== Helicase ARIP4 (RAD54L2) in Homo sapiens ==

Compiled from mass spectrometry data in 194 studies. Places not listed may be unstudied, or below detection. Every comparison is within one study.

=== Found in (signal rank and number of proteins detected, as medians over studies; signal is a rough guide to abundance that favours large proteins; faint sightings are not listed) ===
* D283 Med cells	rank 1400 of 9600 (1 study)
* iPSC-derived midbrain progenitor cells	rank 1400 of 6700 (1 study)
* trophectoderm-like cells	rank 1900 of 8600 (1 study)
* heart left ventricle	rank 1500 of 4000 (2 studies, 930 to 2000)
* HEK293T cells (Homo sapiens with Severe acute respiratory syndrome coronavirus 2)	rank 1800 of 5200 (1 study)
* JJN-3 cells	rank 2300 of 8400 (1 study)
* NALM-6 cells	rank 2300 of 8100 (1 study)
* MAST109 cells	rank 2400 of 8700 (1 study)
* KCNR cells	rank 2400 of 8700 (1 study)
* T-ALL cells	rank 2400 of 7500 (1 study)
* T cells	rank 2100 of 5400 (1 study)
* iPSC-derived neuronal cells	rank 2500 of 7600 (1 study)
* Mast97 cells	rank 2700 of 8700 (1 study)
* Caco-2 cells	rank 2200 of 5500 (2 studies, 1900 to 2600)
* OCI-Ly1 cells	rank 2800 of 7900 (1 study)
* RC-K8 cells	rank 2800 of 7800 (1 study)
* THP-1 macrophages (Homo sapiens with Vaccinia virus)	rank 2700 of 7200 (1 study)
* SCaBER cells	rank 2400 of 5400 (1 study)
* BE(2)-C cells	rank 2800 of 7400 (1 study)
* KBM-7 cells	rank 2800 of 7500 (1 study)
* Kasumi-1 cells	rank 1800 of 3000 (1 study)
* MM.1S cells	rank 3100 of 8300 (1 study)
* NCI-H929 cells	rank 3200 of 8500 (1 study)
* prostate cancer cells	rank 3400 of 9600 (1 study)
* K029A cells	rank 2900 of 6600 (1 study)
* colon goblet cells	rank 2900 of 6800 (1 study)
* HAP1 cells	rank 3500 of 8600 (3 studies, 830 to 6400)
* cervical squamous cell carcinoma cells	rank 3000 of 6300 (1 study)
* iPSC-derived cardiac cells	rank 3100 of 6800 (1 study)
* CD34+ hematopoietic stem/progenitor cells	rank 3200 of 7000 (1 study)
* U937 cells	rank 3000 of 5800 (2 studies, 2900 to 3000)
* A375 cells	rank 3600 of 8500 (2 studies, 2300 to 4900)
* embryoid bodies	rank 3400 of 7200 (1 study)
* OVCAR-8 cells	rank 3200 of 6600 (1 study)
* TEX cells	rank 3300 of 6800 (1 study)
* Jurkat cells	rank 3600 of 7500 (7 studies, 1500 to 6300)
* HEK293T cells	rank 3500 of 7000 (20 studies, middle half 2600 to 3900)
* cancer cell lines	rank 3600 of 7300 (1 study)
* A549-ACE2 cells (Homo sapiens with Severe acute respiratory syndrome coronavirus 2)	rank 3100 of 5200 (1 study)
* embryonic stem cells	rank 4100 of 9000 (3 studies, 3900 to 5200)
* SNU-423 cells	rank 3500 of 6600 (1 study)
* HFFF-TERT fibroblasts (Homo sapiens with human cytomegalovirus)	rank 3400 of 5800 (1 study)
* T2 cells	rank 3100 of 4700 (1 study)
* SH-SY5Y cells	rank 4200 of 8700 (7 studies, 2300 to 6400)
* HL-60 cells	rank 3400 of 5600 (2 studies, 2800 to 3900)
* lymphoma cell lines	rank 4300 of 9100 (1 study)
* A549-ACE2 cells	rank 3300 of 5100 (1 study)
* brain organoids (Homo sapiens with Oropouche virus)	rank 3300 of 5200 (1 study)
* iPSC-derived neurons	rank 4200 of 8200 (2 studies, 3100 to 5400)
* NT2-D1 cells	rank 3300 of 4800 (1 study)
* intestinal epithelial cell monolayers	rank 3500 of 5500 (1 study)
* A549 cells (Homo sapiens with Influenza A virus)	rank 4400 of 8600 (1 study)
* mesenchymal stem cells	rank 4100 of 7500 (1 study)
* 1321N1 cells	rank 4900 of 11000 (1 study)
* induced pluripotent stem cells	rank 4300 of 7800 (10 studies, middle half 3200 to 4900)
* K562 cells	rank 4000 of 7000 (5 studies, 3300 to 5500)
* MOLT-4 cells	rank 3700 of 5600 (2 studies, 3500 to 3900)
* 2-cell embryo	rank 3900 of 6100 (1 study)
* pluripotent stem cells	rank 3700 of 5600 (1 study)
* MDA-MB-468 cells	rank 5200 of 11000 (1 study)
* LS1034 cells	rank 4500 of 7900 (1 study)
* HEK293 cells	rank 4400 of 7700 (17 studies, middle half 3700 to 4800)
* LS180 cells	rank 5300 of 11000 (1 study)
* TIG-3 cells	rank 4200 of 6700 (1 study)
* foreskin fibroblasts	rank 4400 of 7200 (1 study)
* NCI-H1568 cells	rank 4400 of 7200 (1 study)
* iPSC-derived neural cells	rank 4800 of 8300 (1 study)
* fibroblasts (Homo sapiens with Murine respirovirus)	rank 4600 of 7300 (1 study)
* induced neurons	rank 4700 of 7600 (3 studies, 4000 to 5100)
* SK-N-BE(2) cells	rank 4700 of 7600 (1 study)
* Flp-In T-REx 293 cells	rank 5000 of 8300 (1 study)
* RKO cells	rank 4600 of 7200 (2 studies, 4200 to 5100)
* HT-1080 cells	rank 5100 of 8900 (1 study)
* fibroblasts	rank 4700 of 7300 (1 study)
* THP-1 cells	rank 4500 of 6600 (2 studies, 4200 to 4800)
* lentoid bodies	rank 5200 of 8700 (1 study)
* LP-1 cells	rank 5000 of 8100 (1 study)
* MCF-7 cells	rank 5000 of 7900 (2 studies, 4300 to 5700)
* SaOS-2 cells	rank 4700 of 7000 (1 study)
* 293T cells (Homo sapiens with Severe acute respiratory syndrome coronavirus 2)	rank 4900 of 7600 (1 study)
* iPSC-derived retinal pigment epithelium	rank 4900 of 7600 (1 study)
* 293T cells	rank 4900 of 7600 (1 study)
* HCT116 cells	rank 5700 of 9900 (2 studies, 5400 to 6000)
* OPM-2 cells	rank 5200 of 8100 (1 study)
* IMR-90 cells	rank 5000 of 7500 (1 study)
* A2780 cells	rank 5000 of 7300 (1 study)
* SW480 cells	rank 5400 of 8500 (3 studies, 3400 to 5900)
* MV4-11 cells	rank 5300 of 8400 (2 studies, 4200 to 6500)
* gastric cancer cell lines	rank 5000 of 7500 (1 study)
* HEK293 Flp-In cells	rank 5400 of 8400 (1 study)
* melanoma cells	rank 5100 of 7400 (1 study)
* MEL202 R625G-DEG cells	rank 5200 of 7900 (1 study)
* T-REx-293 cells	rank 5500 of 8900 (1 study)
* SW620 cells	rank 5200 of 7900 (1 study)
* mobilized peripheral blood CD34+ cells	rank 5500 of 8300 (1 study)
* HMy2.C1R cells	rank 5300 of 7700 (1 study)
* MDA-MB-231 cells	rank 5300 of 7700 (3 studies, 1700 to 5500)
* SNU-C5 cells (Homo sapiens with Escherichia coli)	rank 5800 of 9100 (1 study)
* PC-3 cells	rank 6000 of 9000 (1 study)
* SK-MEL-28 cells	rank 6600 of 11000 (1 study)
* Merkel cell carcinoma xenograft tumor (Homo sapiens with Mus musculus)	rank 6600 of 11000 (1 study)
* iPSC-derived dopaminergic neurons	rank 6100 of 8800 (1 study)
* kidney tubular epithelial cells	rank 6300 of 9200 (1 study)
* NCI-H660 cells	rank 6500 of 9500 (1 study)

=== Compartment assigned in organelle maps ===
* nucleus	NCI-H1568 cells, NCI-H1975 cells, NCI-H2009 cells, NCI-H727 cells, HEK293 cells
* nucleosol	HCC827 cells, MCF7 cells, NCI-H322 cells

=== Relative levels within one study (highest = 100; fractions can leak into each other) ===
* HEK293T cells 100, Jurkat cells 98, SK-N-AS cells 20, CAL-33 cells 19
* HEK293T cells 100, U2OS cells 37, HCT116 cells 35, RPE1 cells 28
* fractions of HEK293T cells: REEP5-positive ER membrane vesicles 100, whole 57, microsomes 47

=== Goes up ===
* heat shock vs control — crude chromatin fraction of human HEK293 cells — 2.5× (n=3)
* hypoxia (1% O2, 1 week) vs normoxia (21% O2) — human HEK293 wild-type cells — 2.1× (n=3)
* Ngn2-induced neurons (18 days) vs hiPSCs — human hiPSC-derived Ngn2-induced neurons vs human hiPSCs — 24× (n=2)
* day 4 vs day 0 of neuronal differentiation — H9 human embryonic stem cells differentiating into induced neurons by NGN2 induction — 1.3× (n=2)
* day 6 vs day 0 of neuronal differentiation — H9 human embryonic stem cells differentiating into induced neurons by NGN2 induction — 1.5× (n=2)
* day 8 vs day 0 of neuronal differentiation — H9 human embryonic stem cells differentiating into induced neurons by NGN2 induction — 1.4× (n=2)
* day 10 vs day 0 of neuronal differentiation — H9 human embryonic stem cells differentiating into induced neurons by NGN2 induction — 1.5× (n=2)
* day 12 vs day 0 of neuronal differentiation — H9 human embryonic stem cells differentiating into induced neurons by NGN2 induction — 1.4× (n=2)
* iPSC 201B7 vs parental dermal fibroblasts — human induced pluripotent stem cells 201B7 vs human dermal fibroblasts HDF1388 in culture — quantified only in iPSC (n=3)
* day 3 of neuronal differentiation vs undifferentiated iPSCs — human KOLF2.1J iPSCs differentiated into neurons in culture — 1.9× (n=5)
* day 15 of differentiation vs day 0, wild type — human LUHMES cells differentiated towards neurons in culture — 2.1× (n=3)
* large cell neuroendocrine carcinoma vs adenocarcinoma — early-stage non-small cell lung cancer tumours — 1.3× (n=10)

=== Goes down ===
* gemcitabine (20 nM, 24 h) vs untreated — human A375 melanoma cells — 1.6× (n=3)
* CR-1-31-B (10 nM, 36 h) vs DMSO — human A375 melanoma cells — 1.8× (n=4)
* CR-1-31-B (10 nM, 36 h) vs DMSO — BRAF-inhibitor-resistant human A375R melanoma cells selected with PLX4032 — 1.6× (n=4)
* cortical organoids (IDMA medium) vs undifferentiated iPSCs — 10-week cortical organoids differentiated from human induced pluripotent stem cells vs human induced pluripotent stem cells (UCLiOO017-A-1 line) — 15× (n=3)
* 5 µM FRB44 vs untreated — patient-derived GNS166 glioma stem cells cultured as adherent neural stem cell cultures — 2× (n=4)
* 5 µM FRB56 vs untreated — patient-derived GNS166 glioma stem cells cultured as adherent neural stem cell cultures — 2× (n=4)
* miR-34a vs negative control siRNA — human HEK293T cells — 1.3× (n=5)
* Torin2 (24 h) vs DMSO — human HMC3 microglial cells — 2× (n=3)
* Zika virus infection vs mock, in empty-vector control cells — human Huh7.5 hepatoma cells transduced with lentivirus — quantified only in control mock (n=4)
* replicative senescent vs proliferative, both ATP-supplemented — NP-40-insoluble fraction of human IMR90 lung fibroblasts — 1.6× (n=4)
* DMAG-17 (3 days) vs untreated — proliferative early-passage human IMR90 lung fibroblasts — 1.7× (n=3)
* serum starvation (0.01% FBS, 1 day) vs complete medium — proliferative early-passage human IMR90 lung fibroblasts — 2.1× (n=3)
* induced hepatocytes vs iPSCs, both control — induced hepatocytes differentiated from human iPSCs in culture vs human induced pluripotent stem cells — quantified only in iPSC control (n=5)
* day 5 vs day 3 of doxycycline-induced NGN3 differentiation — human NGN3-inducible iPSC-derived neurons (NGN3m line) differentiated in culture — quantified only in Day 3 (n=3)
* day 13 of differentiation vs day 0 iPSCs — human Ff-I01 iPSCs differentiated into hepatocyte-like cells in 2D culture — 2.1× (n=3)
* day 17 of differentiation vs day 0 iPSCs — human Ff-I01 iPSCs differentiated into hepatocyte-like cells in 2D culture — 4.2× (n=2)
* day 21 of differentiation vs day 0 iPSCs — human Ff-I01 iPSCs differentiated into hepatocyte-like cells in 2D culture — 3.8× (n=3)
* palbociclib (7 days) vs DMSO, in serum-containing medium — human MDA-MB-231 breast cancer cells — 1.4× (n=2)
* palbociclib (7 days) vs DMSO, serum-free medium for the last 24 h — human MDA-MB-231 breast cancer cells — 1.4× (n=3)
* radioresistant vs parental (radiosensitive) — human MDA-MB-231 triple-negative breast cancer cells — 2.1× (n=3)
* E14 (1 µM, 18 h) vs DMSO — human MM.1S multiple myeloma cells — 1.6× (n=4)
* day 120 vs day 40 in hSYN1::dTomato+ neurons — hSYN1::dTomato-positive cells FACS-sorted from telencephalic organoids grown from human H9 dual reporter stem cells — 1.5× (n=3)
* doxycycline-induced CDS2 knockout vs DMSO vehicle — human OMM2.5 uveal melanoma cells expressing Cas9 with a doxycycline-inducible CDS2 sgRNA — 1.3× (n=3)
* RMC-7977 (168 h) vs DMSO — human PANC-1 pancreatic cancer cells — 1.7× (n=3)
* day 59 duct-like organoids vs day 13 pancreatic progenitors — pancreatic cells differentiated in vitro from human embryonic stem cell line HUES8 — 1.8× (n=3)
* differentiation for 10 days vs undifferentiated, wild type — human SH-SY5Y neuroblastoma cells — 1.8× (n=3)
* 500 nM decitabine vs untreated — human SKOV3-IP1 ovarian cancer cells — quantified only in control (n=3)
* DON plus prostratin vs untreated — human U937 promonocytic cells — 1.4× (n=3)
* etoposide-resistant WERI-ETOR vs parental WERI-RB1 — human WERI-RB1 retinoblastoma cells — 2.1× (n=5)
* aging vs control — human WI-38 fibroblast cells — 2.5×

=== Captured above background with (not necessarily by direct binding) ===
* PLK1-3HA pull-down vs control pull-down — anti-HA pull-downs from human cultured cells arrested in mitosis with nocodazole and treated with BI-2536 — quantified only in PLK1-3HA (n=6)
* BirA*-GR pull-down vs BirA* alone, both with dexamethasone — BioID streptavidin pull-downs of BirA*-GR from human Flp-In T-REx 293 cells vs streptavidin pull-downs of BirA* control from human Flp-In T-REx 293 cells — quantified only in GR Dex (n=2)
* N-terminal BirA-PAX3-FOXO1 proximity labelling vs BirA alone — streptavidin pull-downs of biotinylated proteins from human HEK293T cells — quantified only in N-BirA PAX3-FOXO1 (n=4)
* C-terminal BirA-PAX3-FOXO1 proximity labelling vs BirA alone — streptavidin pull-downs of biotinylated proteins from human HEK293T cells — quantified only in C-BirA PAX3-FOXO1 (n=4)
* GFP-TRIB3 pull-down vs GFP alone — anti-GFP pull-downs from human HEK293T cells transiently expressing GFP-fusion proteins — quantified only in TRIB3 WT (n=3)
* GFP-TRIB3 N-terminal deletion pull-down vs GFP alone — anti-GFP pull-downs from human HEK293T cells transiently expressing GFP-fusion proteins — quantified only in TRIB3 dN (n=3)
* GFP-TRIB3 C-terminal deletion pull-down vs GFP alone — anti-GFP pull-downs from human HEK293T cells transiently expressing GFP-fusion proteins — quantified only in TRIB3 dC (n=3)
* BioID-Myc-EYA4 pull-down vs BioID-Myc alone — streptavidin pull-downs of biotinylated proteins from human HEK293T cells expressing BioID-Myc constructs — 3.2× (n=4)
* TurboID-FOXI1 pull-down vs TurboID alone — streptavidin pull-downs from human 293T cells expressing TurboID — 5× (n=3)
* MAFG miniTurbo pull-down (DMSO) vs NLS-miniTurbo control — streptavidin pull-downs of biotinylated proteins from human HEK293T cells expressing miniTurbo fusions — 71× (n=2)
* ZNF746 miniTurbo pull-down (DMSO) vs NLS-miniTurbo control — streptavidin pull-downs of biotinylated proteins from human HEK293T cells expressing miniTurbo fusions — quantified only in ZNF746 DMSO (n=3)
* APEX2-lamin A fusion vs free APEX2 — streptavidin pull-downs of biotinylated proteins from live human HEK293T cells expressing APEX2 constructs — 3.4× (n=4)
* MYB ChIP vs IgG ChIP, both dTAG-treated — ChIP pull-downs of crosslinked chromatin from human Jurkat cells — quantified only in dTAG MYB (n=4)
* C/EBPα p42-BirA vs BirA alone — neutravidin pull-downs of biotinylated proteins from human NB4 cells expressing BirA ligase — 22× (n=8)
* C/EBPα p30-BirA vs BirA alone — neutravidin pull-downs of biotinylated proteins from human NB4 cells expressing BirA ligase — 10× (n=4)
* TurboID-TRIM52 pull-down vs TurboID-EGFP pull-down, both untreated — streptavidin pull-downs of biotinylated proteins from human RKO cells expressing TurboID-TRIM52 vs streptavidin pull-downs of biotinylated proteins from human RKO cells expressing TurboID-EGFP — 4× (n=3)
* TurboID-PML wild type vs TurboID alone — streptavidin pull-downs from human U2OS cell lines stably expressing TurboID constructs — quantified only in PML WT (n=3)
* TurboID-PML wild type vs TurboID alone, both with arsenic trioxide — streptavidin pull-downs from human U2OS cell lines stably expressing TurboID constructs — quantified only in PML WT ATO (n=3)
* YFP-PML pull-down vs wild-type control pull-down, both treated with 1 uM arsenic for 2 h — anti-GFP nanobody pull-downs from nuclear extracts of human U2OS cells — quantified only in YFP-PML arsenic (n=4)
* myc-BirA*-TLE3 proximity labelling vs myc-BirA* alone — streptavidin pull-downs from human U2OS cells expressing myc-BirA* constructs — quantified only in TLE3 bait (n=2)
* SUMO2/3 pull-down vs IgG control pull-down, vehicle-treated — RIME chromatin pull-downs from human VCaP cells — quantified only in SUMO DMSO vehicle (n=3)
* AR pull-down vs normal rabbit serum control pull-down, both with DHT for 2 h — RIME chromatin pull-downs from human VCaP cells — quantified only in AR DMSO DHT (n=3)
* Cav-1 pull-down vs IgG isotype control pull-down — anti-Cav-1 pull-downs from human XG-21 myeloma cells vs anti-IgG isotype control pull-downs from human XG-21 myeloma cells — quantified only in Cav-1 IP (n=5)

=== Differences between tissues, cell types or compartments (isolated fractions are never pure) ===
* cultured fibroblasts vs cultured keratinocytes — Homo sapiens — quantified only in keratinocytes (n=5)
* nuclear fraction vs cytoplasmic fraction — Homo sapiens HEK293F cells — 14× higher (n=4)

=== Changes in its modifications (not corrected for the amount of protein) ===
* S1154 phosphorylation (Q9Y4B4): vvDD-IL2 vaccinia virus infection vs mock — human PANC-1 pancreatic carcinoma cells — 1.3× lower (n=4)
* S1154 phosphorylation (Q9Y4B4): 4 days vs 0 min of differentiation — human pluripotent stem cells differentiating into cerebral organoids — 1.4× higher (n=4)
* S1155 phosphorylation (Q9Y4B4): 4 days vs 0 min of differentiation — human pluripotent stem cells differentiating into cerebral organoids — 1.4× higher (n=4)
* S1450 and/or S1451 phosphorylation (Q9Y4B4): cisplatin for 24 h vs untreated, V5-CT45 cells — human OVCAR5 ovarian cancer cells — quantified only in CT45 cisplatin 24h (n=4)
* S674 phosphorylation (Q9Y4B4): DYRK1A(WT)-SFB overexpression vs parental — human RPE-1 retinal pigment epithelial cells — 2.1× lower (n=4)
* S674 phosphorylation (Q9Y4B4): kinase-dead DYRK1A(K188R)-SFB vs wild-type DYRK1A-SFB overexpression — human RPE-1 retinal pigment epithelial cells — 1.9× higher (n=4)
* T1260 phosphorylation (Q9Y4B4): MRTX1257 (72 h) vs DMSO — human NCI-H358 lung cancer cells — 1.3× lower (n=4)
* T1260 phosphorylation (Q9Y4B4): USP7 inhibitor (4 h) vs untreated — human retinal pigment epithelial cells — 1.3× higher (n=2)
* T1260 phosphorylation (Q9Y4B4): 4 days vs 0 min of differentiation — human pluripotent stem cells differentiating into cerebral organoids — 1.3× higher (n=4)
* T1260 phosphorylation (Q9Y4B4): 8 days vs 0 min of differentiation — human pluripotent stem cells differentiating into cerebral organoids — 1.3× higher (n=4)